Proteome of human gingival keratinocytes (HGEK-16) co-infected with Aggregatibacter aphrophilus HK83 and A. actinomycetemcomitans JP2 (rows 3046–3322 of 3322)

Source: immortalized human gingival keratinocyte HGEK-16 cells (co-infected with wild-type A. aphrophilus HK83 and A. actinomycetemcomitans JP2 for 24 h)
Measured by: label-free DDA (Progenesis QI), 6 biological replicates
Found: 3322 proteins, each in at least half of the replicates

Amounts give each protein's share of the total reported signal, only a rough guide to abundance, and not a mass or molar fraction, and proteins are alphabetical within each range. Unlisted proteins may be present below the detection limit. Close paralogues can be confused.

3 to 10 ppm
DUF4198 domain-containing protein (ACT75_00045) [A0A142FXA5] from Aggregatibacter actinomycetemcomitans
Redoxin family protein (ACT75_01900) [A0A142FY77] from Aggregatibacter actinomycetemcomitans
DUF7689 domain-containing protein (ACT75_01945) [G4A7B2] from Aggregatibacter actinomycetemcomitans
ABC transporter substrate-binding protein (ACT75_02640) [A0A142FYL2] from Aggregatibacter actinomycetemcomitans
Uncharacterized protein (ACT75_03515) [A0A142FZ24] from Aggregatibacter actinomycetemcomitans
Rod shape-determining protein MreB (ACT75_04275) [A0A142FZG5] from Aggregatibacter actinomycetemcomitans
Metallophosphatase (ACT75_06485) [G4A8W0] from Aggregatibacter actinomycetemcomitans
3-oxoacyl-ACP synthase (ACT75_07840) [A0A142G1A7] from Aggregatibacter actinomycetemcomitans
DUF413 family protein (ACT75_08350) [A0A142G1K0] from Aggregatibacter actinomycetemcomitans
Glycine zipper 2TM domain-containing protein (ACT75_10335) [A0A142G2K8] from Aggregatibacter actinomycetemcomitans
DUF302 domain-containing protein (ACT75_11135) [A0A142G302] from Aggregatibacter actinomycetemcomitans
Aminoacylase-1 (ACY1) [Q03154] from Homo sapiens
ABC transporter substrate-binding protein (ADJ80_00620) [A0A0K1N0N4] from Aggregatibacter aphrophilus
Opacity protein and related surface antigens (ADJ80_02150) [A0A0K1N0N6] from Aggregatibacter aphrophilus
Chemotaxis protein (ADJ80_02910) [A0A336N8X7] from Aggregatibacter aphrophilus
6-phosphogluconate dehydrogenase, decarboxylating (ADJ80_03085) [A0A336N9L8] from Aggregatibacter aphrophilus
Purine nucleoside phosphoramidase (ADJ80_05095) [A0A336NGH2] from Aggregatibacter aphrophilus
Ferritin (ADJ80_08035) [A0A0K1N3R5] from Aggregatibacter aphrophilus
Uncharacterized protein (ADJ80_09135) [A0A0K1N4B1] from Aggregatibacter aphrophilus
Preprotein translocase (ADJ80_09835) [A0A0K1N5E1] from Aggregatibacter aphrophilus
Methylmalonate-semialdehyde/malonate-semialdehyde dehydrogenase [acylating], mitochondrial (ALDH6A1) [Q02252] from Homo sapiens
Ankyrin-3 (ANK3) [Q12955] from Homo sapiens
AP-1 complex subunit gamma-like 2 (AP1G2) [O75843] from Homo sapiens
Brefeldin A-inhibited guanine nucleotide-exchange protein 2 (ARFGEF2) [Q9Y6D5] from Homo sapiens
Arginase-1 (ARG1) [P05089] from Homo sapiens
Armadillo repeat-containing protein 6 (ARMC6) [Q6NXE6] from Homo sapiens
Asparagine--tRNA ligase (asnS) [A0A142G330] from Aggregatibacter actinomycetemcomitans
ATP synthase subunit beta (atpD) [G4A9J7] from Aggregatibacter actinomycetemcomitans
Tyrosine-protein kinase BAZ1B (BAZ1B) [Q9UIG0] from Homo sapiens
Branched-chain-amino-acid aminotransferase, mitochondrial (BCAT2) [O15382] from Homo sapiens
Ester hydrolase C11orf54 (C11orf54) [Q9H0W9] from Homo sapiens
Uncharacterized protein C12orf29 (C12orf29) [CL029_HUMAN] from Homo sapiens
UPF0489 protein C5orf22 (C5orf22) [Q49AR2] from Homo sapiens
Cullin-associated NEDD8-dissociated protein 2 (CAND2) [O75155] from Homo sapiens
Adenylyl cyclase-associated protein 2 (CAP2) [P40123] from Homo sapiens
Caspase-8 (CASP8) [Q14790] from Homo sapiens
Cystathionine beta-synthase (CBS) [P35520] from Homo sapiens
Thyroid transcription factor 1-associated protein 26 (CCDC59) [Q9P031] from Homo sapiens
Coiled-coil domain-containing protein 9 (CCDC9) [A0A2R8Y4Z8] from Homo sapiens
CD97 antigen (CD97) [CD97_HUMAN] from Homo sapiens
CDKN2A-interacting protein (CDKN2AIP) [Q9NXV6] from Homo sapiens
Cocaine esterase (CES2) [O00748] from Homo sapiens
Collagen type IV alpha-3-binding protein (COL4A3BP) [A0A2R8Y5S9] from Homo sapiens
Coronin-2A (CORO2A) [Q92828] from Homo sapiens
Cleavage and polyadenylation specificity factor subunit 4 (CPSF4) [O95639] from Homo sapiens
Cartilage-associated protein (CRTAP) [O75718] from Homo sapiens
CTP synthase 2 (CTPS2) [Q9NRF8] from Homo sapiens
CTTNBP2 N-terminal-like protein (CTTNBP2NL) [Q9P2B4] from Homo sapiens
Cullin-4A (CUL4A) [Q13619] from Homo sapiens
NADH-cytochrome b5 reductase 2 (CYB5R2) [Q6BCY4] from Homo sapiens
Cytochrome P450 2S1 (CYP2S1) [Q96SQ9] from Homo sapiens
Cysteine synthase (cysK) [A0A142FZ49] from Aggregatibacter actinomycetemcomitans
4-hydroxy-tetrahydrodipicolinate synthase (dapA) [A0A0K1N3A3] from Aggregatibacter aphrophilus
ATP-dependent RNA helicase DDX50 (DDX50) [Q9BQ39] from Homo sapiens
Probable ATP-dependent RNA helicase DDX58 (DDX58) [DDX58_HUMAN] from Homo sapiens
Pre-mRNA-splicing factor ATP-dependent RNA helicase PRP16 (DHX38) [Q92620] from Homo sapiens
RNA polymerase-binding transcription factor DksA (dksA) [A0A0K1N402] from Aggregatibacter aphrophilus
tRNA-dihydrouridine(20) synthase (DUS2) [E7EUN9] from Homo sapiens
Dysferlin (DYSF) [O75923] from Homo sapiens
Etoposide-induced protein 2.4 homolog (EI24) [O14681] from Homo sapiens
Translation initiation factor eIF2B subunit delta (EIF2B4) [Q9UI10] from Homo sapiens
Engulfment and cell motility protein 3 (ELMO3) [Q96BJ8] from Homo sapiens
ER membrane protein complex subunit 3 (EMC3) [Q9P0I2] from Homo sapiens
Epsin-2 (EPN2) [O95208] from Homo sapiens
ESF1 homolog (ESF1) [Q9H501] from Homo sapiens
Soluble lamin-associated protein of 75 kDa (FAM169A) [Q9Y6X4] from Homo sapiens
Protein FAM83B (FAM83B) [Q5T0W9] from Homo sapiens
Protocadherin Fat 2 (FAT2) [Q9NYQ8] from Homo sapiens
Fermitin family homolog 2 (FERMT2) [Q96AC1] from Homo sapiens
FH1/FH2 domain-containing protein 1 (FHOD1) [Q9Y613] from Homo sapiens
Filaggrin (FLG) [P20930] from Homo sapiens
Fumarate hydratase class II (fumC) [A0A142FYF9] from Aggregatibacter actinomycetemcomitans
Gamma-aminobutyric acid receptor-associated protein-like 2 (GABARAPL2/GABARAPL1) [P60520] from Homo sapiens
Golgi-specific brefeldin A-resistance guanine nucleotide exchange factor 1 (GBF1) [Q92538] from Homo sapiens
Geranylgeranyl pyrophosphate synthase (GGPS1) [O95749] from Homo sapiens
Serine hydroxymethyltransferase (glyA) [G4A932] from Aggregatibacter actinomycetemcomitans
Golgin subfamily A member 5 (GOLGA5) [Q8TBA6] from Homo sapiens
GPALPP motifs-containing protein 1 (GPALPP1) [Q8IXQ4] from Homo sapiens
G patch domain-containing protein 8 (GPATCH8) [Q9UKJ3] from Homo sapiens
Maleylacetoacetate isomerase (GSTZ1) [O43708] from Homo sapiens
Secreted protein hcp (hcpA) [A0A0K1N0I1] from Aggregatibacter aphrophilus
3'-5' exoribonuclease HELZ2 (HELZ2) [Q9BYK8] from Homo sapiens
Huntingtin-interacting protein 1-related protein (HIP1R) [O75146] from Homo sapiens
Hexokinase-2 (HK2) [P52789] from Homo sapiens
Iron-utilization periplasmic protein (HMPREF9335_01673) [A0A0N2CVG8] from Aggregatibacter aphrophilus
ATP-dependent protease ATPase subunit HslU (hslU) [A0A0N2CVA0] from Aggregatibacter aphrophilus
Inositol-3-phosphate synthase 1 (ISYNA1) [Q9NPH2] from Homo sapiens
Protein ITPRID2 (ITPRID2) [P28290] from Homo sapiens
KDEL motif-containing protein 1 (KDELC1) [KDEL1_HUMAN] from Homo sapiens
Uncharacterized protein KIAA1671 (KIAA1671) [Q9BY89] from Homo sapiens
Uncharacterized protein KIAA2013 (KIAA2013) [Q8IYS2] from Homo sapiens
Kinesin-like protein KIF1C (KIF1C) [O43896] from Homo sapiens
Keratin, type II cytoskeletal 78 (KRT78) [Q8N1N4] from Homo sapiens
Lysocardiolipin acyltransferase 1 (LCLAT1) [Q6UWP7] from Homo sapiens
DNA ligase 1 (LIG1) [P18858] from Homo sapiens
L-lactate dehydrogenase (lldD) [A0A142FYA5] from Aggregatibacter actinomycetemcomitans
LIM domain only protein 7 (LMO7) [Q8WWI1] from Homo sapiens
Lysophosphatidylcholine acyltransferase 1 (LPCAT1) [Q8NF37] from Homo sapiens
S-ribosylhomocysteine lyase (luxS) [A0A142G0T2] from Aggregatibacter actinomycetemcomitans
Lysozyme C (LYZ) [P61626] from Homo sapiens
MAP/microtubule affinity-regulating kinase 3 (MARK3) [P27448] from Homo sapiens
Protein max (MAX) [P61244] from Homo sapiens
Lipoprotein (metQ) [A0A1C7BPP2] from Aggregatibacter actinomycetemcomitans
Melanoma inhibitory activity protein 2 (MIA2) [Q96PC5] from Homo sapiens
[F-actin]-monooxygenase MICAL3 (MICAL3) [Q7RTP6] from Homo sapiens
Large ribosomal subunit protein uL3m (MRPL3) [P09001] from Homo sapiens
N-alpha-acetyltransferase 25, NatB auxiliary subunit (NAA25) [Q14CX7] from Homo sapiens
Neutral cholesterol ester hydrolase 1 (NCEH1) [Q6PIU2] from Homo sapiens
Nuclear distribution protein nudE homolog 1 (NDE1) [Q9NXR1] from Homo sapiens
Protein NEDD1 (NEDD1) [Q8NHV4] from Homo sapiens
Nuclear factor NF-kappa-B p105 subunit (NFKB1) [P19838] from Homo sapiens
Nucleolar and spindle-associated protein 1 (NUSAP1) [Q9BXS6] from Homo sapiens
NTF2-related export protein 1 (NXT1/NXT2) [Q9UKK6] from Homo sapiens
Oxysterol-binding protein-related protein 9 (OSBPL9) [Q96SU4] from Homo sapiens
OTU domain-containing protein 4 (OTUD4) [Q01804] from Homo sapiens
Phosphofurin acidic cluster sorting protein 1 (PACS1) [Q6VY07] from Homo sapiens
4'-phosphopantetheine phosphatase (PANK4) [Q9NVE7] from Homo sapiens
Pannexin-1 (PANX1) [Q96RD7] from Homo sapiens
Protein mono-ADP-ribosyltransferase PARP4 (PARP4) [Q9UKK3] from Homo sapiens
Pyridoxal kinase PdxY (pdxY) [A0A142FY88] from Aggregatibacter actinomycetemcomitans
Protein pelota homolog (PELO) [Q9BRX2] from Homo sapiens
Proline-, glutamic acid- and leucine-rich protein 1 (PELP1) [Q8IZL8] from Homo sapiens
Peroxisomal membrane protein PEX13 (PEX13) [Q92968] from Homo sapiens
PHD finger-like domain-containing protein 5A (PHF5A) [Q7RTV0] from Homo sapiens
Polymeric immunoglobulin receptor (PIGR) [P01833] from Homo sapiens
Phosphatidylinositol 5-phosphate 4-kinase type-2 beta (PIP4K2B) [P78356] from Homo sapiens
DNA polymerase delta catalytic subunit (POLD1) [P28340] from Homo sapiens
Ribonucleases P/MRP protein subunit POP1 (POP1) [Q99575] from Homo sapiens
Protein phosphatase 1A (PPM1A) [P35813] from Homo sapiens
Mitochondrial ribonuclease P catalytic subunit (PRORP) [O15091] from Homo sapiens
Proteasome assembly chaperone 2 (PSMG2) [Q969U7] from Homo sapiens
Prostaglandin G/H synthase 2 (PTGS2) [P35354] from Homo sapiens
Protein-tyrosine kinase 2-beta (PTK2B) [Q14289] from Homo sapiens
Transcriptional regulator QRICH1 (QRICH1) [Q2TAL8] from Homo sapiens
Ras-related protein Rab-12 (RAB12) [Q6IQ22] from Homo sapiens
Ras-related protein Rab-7L1 (RAB29) [O14966] from Homo sapiens
Ras-related protein Rab-38 (RAB38) [P57729] from Homo sapiens
Rab5 GDP/GTP exchange factor (RABGEF1) [Q9UJ41] from Homo sapiens
Ras-related C3 botulinum toxin substrate 2 (RAC2) [P15153] from Homo sapiens
E3 ubiquitin-protein ligase RBBP6 (RBBP6) [Q7Z6E9] from Homo sapiens
RNA-binding protein 15 (RBM15) [Q96T37] from Homo sapiens
RNA-binding protein 34 (RBM34) [A2A2V2] from Homo sapiens
Retinol dehydrogenase 14 (RDH14) [Q9HBH5] from Homo sapiens
ADP-L-glycero-D-manno-heptose-6-epimerase (rfaD) [A0A336N9G5] from Aggregatibacter aphrophilus
Replication factor C subunit 1 (RFC1) [P35251] from Homo sapiens
Rapamycin-insensitive companion of mTOR (RICTOR) [Q6R327] from Homo sapiens
RILP-like protein 1 (RILPL1) [Q5EBL4] from Homo sapiens
Ribosomal oxygenase 1 (RIOX1) [Q9H6W3] from Homo sapiens
50S ribosomal protein L4 (rplD) [A0A336NBP5] from Aggregatibacter aphrophilus
50S ribosomal protein L14 (rplN) [G4A6Q9] from Aggregatibacter actinomycetemcomitans
50S ribosomal protein L32 (rpmF) [A0A0K1N0G7] from Aggregatibacter aphrophilus
30S ribosomal protein S20 (rpsT) [A0A142FZ42] from Aggregatibacter actinomycetemcomitans
RRP12-like protein (RRP12) [Q5JTH9] from Homo sapiens
Ribosomal RNA-processing protein 8 (RRP8) [O43159] from Homo sapiens
Remodeling and spacing factor 1 (RSF1) [Q96T23] from Homo sapiens
Retrotransposon Gag-like protein 9 (RTL9/PLEC) [Q8NET4] from Homo sapiens
NAD(P)H oxidoreductase RTN4IP1, mitochondrial (RTN4IP1) [Q8WWV3] from Homo sapiens
Suprabasin (SBSN) [Q6UWP8] from Homo sapiens
Gamma-glutamyltransferase (SC1083_1037) [G4A890] from Aggregatibacter actinomycetemcomitans
Putrescine-binding periplasmic protein (SC1083_1513) [G4A9J9] from Aggregatibacter actinomycetemcomitans
Partition protein (SCC1398_0202140) [G4A675] from Aggregatibacter actinomycetemcomitans
Peptidyl-prolyl cis-trans isomerase (SCC1398_0203215) [A0A1C7BVL0] from Aggregatibacter actinomycetemcomitans
Transketolase (SCC1398_0203345) [A0A1C7BTN0] from Aggregatibacter actinomycetemcomitans
Glutathione S-transferase (SCC1398_0206815) [A0A1C7BR84] from Aggregatibacter actinomycetemcomitans
Phosphoenolpyruvate-protein phosphotransferase (SCC1398_0207740) [G4A696] from Aggregatibacter actinomycetemcomitans
Oligopeptidase A (SCC1398_0207750) [A0A1C7CE33] from Aggregatibacter actinomycetemcomitans
Inositol-1-monophosphatase (SCC1398_0209030) [A0A1C7C1Q9] from Aggregatibacter actinomycetemcomitans
Protein scribble homolog (SCRIB) [Q14160] from Homo sapiens
Splicing regulator SDE2 (SDE2) [Q6IQ49] from Homo sapiens
Protein translocase subunit SecA (secA) [A0A142G050] from Aggregatibacter actinomycetemcomitans
Paired amphipathic helix protein Sin3a (SIN3A) [Q96ST3] from Homo sapiens
Zinc transporter ZIP10 (SLC39A10) [Q9ULF5] from Homo sapiens
Metal cation symporter ZIP14 (SLC39A14) [Q15043] from Homo sapiens
Sodium bicarbonate cotransporter 3 (SLC4A7) [Q9Y6M7] from Homo sapiens
Y+L amino acid transporter 2 (SLC7A6) [Q92536] from Homo sapiens
Structural maintenance of chromosomes protein 1B (SMC1B) [Q8NDV3] from Homo sapiens
Structural maintenance of chromosomes flexible hinge domain-containing protein 1 (SMCHD1) [A6NHR9] from Homo sapiens
ATPase family protein 2 homolog (SPATA5) [AFG2H_HUMAN] from Homo sapiens
Striatin-4 (STRN4) [Q9NRL3] from Homo sapiens
Syntaxin-binding protein 3 (STXBP3) [O00186] from Homo sapiens
Translational activator of cytochrome c oxidase 1 (TACO1) [Q9BSH4] from Homo sapiens
Protein TANC1 (TANC1) [Q9C0D5] from Homo sapiens
TBC1 domain family member 10B (TBC1D10B) [Q4KMP7] from Homo sapiens
V-type proton ATPase 116 kDa subunit a 3 (TCIRG1) [Q13488] from Homo sapiens
Telomeric repeat-binding factor 2-interacting protein 1 (TERF2IP) [Q9NYB0] from Homo sapiens
Transmembrane emp24 domain-containing protein 5 (TMED5) [Q9Y3A6] from Homo sapiens
Tumor necrosis factor receptor type 1-associated DEATH domain protein (TRADD) [Q15628] from Homo sapiens
Gamma-tubulin complex component 2 (TUBGCP2) [Q9BSJ2] from Homo sapiens
Tuftelin (TUFT1) [Q9NNX1] from Homo sapiens
Terminal uridylyltransferase 7 (TUT7) [Q5VYS8] from Homo sapiens
Ubiquitin-conjugating enzyme E2 Z (UBE2Z) [Q9H832] from Homo sapiens
Uracil phosphoribosyltransferase (upp) [A0A1C7BUC7] from Aggregatibacter actinomycetemcomitans
Utrophin (UTRN) [A0A336N7D9] from Aggregatibacter aphrophilus
Protein virilizer homolog (VIRMA) [Q69YN4] from Homo sapiens
Vacuolar protein sorting-associated protein 33A (VPS33A) [Q96AX1] from Homo sapiens
WAS protein family homolog 2 (WASH2P/WASH3P) [Q6VEQ5] from Homo sapiens
WW domain-binding protein 11 (WBP11) [Q9Y2W2] from Homo sapiens
Threonylcarbamoyl-AMP synthase (YRDC) [Q86U90] from Homo sapiens
Zinc finger MYM-type protein 2 (ZMYM2) [Q9UBW7] from Homo sapiens

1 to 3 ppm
Pyruvate dehydrogenase E1 component (aceE) [A0A336N6Y0] from Aggregatibacter aphrophilus
Acetyltransferase component of pyruvate dehydrogenase complex (aceF) [A0A0K1N3H0] from Aggregatibacter aphrophilus
DUF1043 domain-containing protein (ACT75_01775) [A0A142FY54] from Aggregatibacter actinomycetemcomitans
Uncharacterized protein (ACT75_04565) [A0A142FZL8] from Aggregatibacter actinomycetemcomitans
Alpha/beta hydrolase (ACT75_04995) [A0A142FZU4] from Aggregatibacter actinomycetemcomitans
UPF0250 protein ACT75_05910 (ACT75_05910) [A0A142G0B7] from Aggregatibacter actinomycetemcomitans
Poly-beta-1,6-N-acetyl-D-glucosamine N-deacetylase PgaB (ACT75_07520) [A0A142G152] from Aggregatibacter actinomycetemcomitans
Thiol:disulfide interchange protein (ACT75_08345) [A0A142G1J9] from Aggregatibacter actinomycetemcomitans
Lactate dehydrogenase (ACT75_09250) [G4AAT7] from Aggregatibacter actinomycetemcomitans
Uncharacterized protein (ADJ80_00455) [A0A0K1N0U5] from Aggregatibacter aphrophilus
Superoxide dismutase (ADJ80_04820) [A0A336N6Q2] from Aggregatibacter aphrophilus
3-hydroxyisobutyrate dehydrogenase (ADJ80_05595) [A0A0K1N2H8] from Aggregatibacter aphrophilus
Uncharacterized conserved protein (ADJ80_06795) [A0A336N4Z4] from Aggregatibacter aphrophilus
Sugar ABC transporter substrate-binding protein (ADJ80_10255) [A0A0K1N4W2] from Aggregatibacter aphrophilus
ATPase family AAA domain-containing protein 3C (ATAD3C) [Q5T2N8] from Homo sapiens
Zinc-alpha-2-glycoprotein (AZGP1) [P25311] from Homo sapiens
Outer membrane protein assembly factor BamA (bamA) [G4A5Q7] from Aggregatibacter actinomycetemcomitans
F-actin-uncapping protein LRRC16A (CARMIL1) [Q5VZK9] from Homo sapiens
Cyclin-D1-binding protein 1 (CCNDBP1/MYH15) [O95273] from Homo sapiens
Iron(III) ABC transporter, periplasmic bindingprotein, putative (CF65_01827) [X2JQ05] from Aggregatibacter actinomycetemcomitans
Chromosome transmission fidelity protein 18 homolog (CHTF18) [Q8WVB6] from Homo sapiens
ATP-dependent Clp protease ATP-binding subunit ClpX (clpX) [A0A1C7BWB3] from Aggregatibacter actinomycetemcomitans
Distal membrane-arm assembly complex protein 2 (DMAC2) [Q9NW81] from Homo sapiens
Enoyl-[acyl-carrier-protein] reductase (fabI) [A0A0K1N2X2] from Aggregatibacter aphrophilus
FYVE, RhoGEF and PH domain-containing protein 4 (FGD4) [Q96M96] from Homo sapiens
Formin-binding protein 1-like (FNBP1L) [Q5T0N5] from Homo sapiens
ADP-ribosylation factor-binding protein GGA3 (GGA3) [Q9NZ52] from Homo sapiens
ARF GTPase-activating protein GIT1 (GIT1) [Q9Y2X7] from Homo sapiens
Glucose-1-phosphate adenylyltransferase (glgC) [A0A336N9I7] from Aggregatibacter aphrophilus
Phosphoglucosamine mutase (glmM) [G4A5Y0] from Aggregatibacter actinomycetemcomitans
Uncharacterized protein (HMPREF9335_00431) [A0A0N1WK56] from Aggregatibacter aphrophilus
Translation initiation factor IF-2 (infB) [A0A336NBF1] from Aggregatibacter aphrophilus
Involucrin (IVL) [P07476] from Homo sapiens
Immunoglobulin J chain (JCHAIN) [P01591] from Homo sapiens
Penicillin-binding protein activator LpoA (lpoA) [H0KDA3] from Aggregatibacter actinomycetemcomitans
Uncharacterized protein (M0R1B8) from Homo sapiens
5-methyltetrahydropteroyltriglutamate--homocysteine methyltransferase (metE) [H0KHU7] from Aggregatibacter actinomycetemcomitans
Large ribosomal subunit protein mL39 (MRPL39) [Q9NYK5] from Homo sapiens
Large ribosomal subunit protein mL51 (MRPL51) [Q4U2R6] from Homo sapiens
UDP-N-acetylglucosamine 1-carboxyvinyltransferase (murA) [A0A1C7CIF1] from Aggregatibacter actinomycetemcomitans
5'(3')-deoxyribonucleotidase, cytosolic type (NT5C) [Q8TCD5] from Homo sapiens
OTU domain-containing protein 7A (OTUD7A/OTUD7B) [Q8TE49] from Homo sapiens
Glucose-6-phosphate isomerase (pgi) [A0A336N6F5] from Aggregatibacter aphrophilus
PHD finger protein 6 (PHF6) [Q8IWS0] from Homo sapiens
Plexin-A2 (PLXNA2) [O75051] from Homo sapiens
Polyribonucleotide nucleotidyltransferase (pnp) [A0A1C7BUE4] from Aggregatibacter actinomycetemcomitans
Phosphatidylserine decarboxylase proenzyme (psd) [A0A1C7BUN0] from Aggregatibacter actinomycetemcomitans
UPF0265 protein RO04_07210 (RO04_07210) [A0A265QKC5] from Aggregatibacter actinomycetemcomitans
DNA-directed RNA polymerase subunit omega (rpoZ) [A0A0K1N5X6] from Aggregatibacter aphrophilus
30S ribosomal protein S14 (rpsN) [G4A6R2] from Aggregatibacter actinomycetemcomitans
Ribosomal RNA-processing protein 7 homolog A (RRP7A) [Q9Y3A4] from Homo sapiens
Nucleoid-associated protein SC1083_1179 (SC1083_1179) [G4A8M7] from Aggregatibacter actinomycetemcomitans
Glutaredoxin (SCC1398_0208945) [G4A5V6] from Aggregatibacter actinomycetemcomitans
Aminoacyl-histidine dipeptidase (SCC1398_0209730) [A0A1C7BVI5] from Aggregatibacter actinomycetemcomitans
Semenogelin-2 (SEMG2) [Q02383] from Homo sapiens
Negative modulator of initiation of replication (seqA) [A0A336N828] from Aggregatibacter aphrophilus
Serpin B9 (SERPINB9) [P50453] from Homo sapiens
Transforming acidic coiled-coil-containing protein 2 (TACC2) [O95359] from Homo sapiens
Protein-glutamine gamma-glutamyltransferase K (TGM1) [P22735] from Homo sapiens
Thioredoxin (trxA) [A0A0K1N657] from Aggregatibacter aphrophilus

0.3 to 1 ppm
NADH dehydrogenase (ACT75_01850) [G4A7J0] from Aggregatibacter actinomycetemcomitans
Putrescine-binding periplasmic protein (ADJ80_02945) [A0A0K1N5C9] from Aggregatibacter aphrophilus
Ankyrin-2 (ANK2) [Q01484] from Homo sapiens
ATP synthase subunit delta (atpH) [A0A1C7CGT4] from Aggregatibacter actinomycetemcomitans
ABC transporter, periplasmic substrate-bindingprotein, putative (CF65_02219) [X2JU55] from Aggregatibacter actinomycetemcomitans
2,3,4,5-tetrahydropyridine-2,6-dicarboxylate N-succinyltransferase (dapD) [A0A336N643] from Aggregatibacter aphrophilus
Inosine-5'-monophosphate dehydrogenase (guaB) [A0A336N5W6] from Aggregatibacter aphrophilus
Histidine--tRNA ligase, mitochondrial (HARS2) [P49590] from Homo sapiens
Ribose-5-phosphate isomerase A (rpiA) [A0A142FZ30] from Aggregatibacter actinomycetemcomitans
50S ribosomal protein L9 (rplI) [A0A336N3C5] from Aggregatibacter aphrophilus
Mitochondrial dicarboxylate carrier (SLC25A10) [Q9UBX3] from Homo sapiens
Tetratricopeptide repeat protein 12 (TTC12) [Q9H892] from Homo sapiens

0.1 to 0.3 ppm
Flavodoxin family protein (ACT75_11155) [A0A142G306] from Aggregatibacter actinomycetemcomitans
2-hydroxy-6-oxo-6-phenylhexa-2,4-dienoate hydrolase (ADJ80_09165) [A0A0K1N4A3] from Aggregatibacter aphrophilus
Keratin, type II cytoskeletal 80 (KRT80) [Q6KB66] from Homo sapiens
Myosin light chain 1/3, skeletal muscle isoform (MYL1) [P05976] from Homo sapiens
Protein S100-A7A (S100A7A) [Q86SG5] from Homo sapiens

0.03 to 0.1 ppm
Ketol-acid reductoisomerase (NADP(+)) (ilvC) [A0A336NAW8]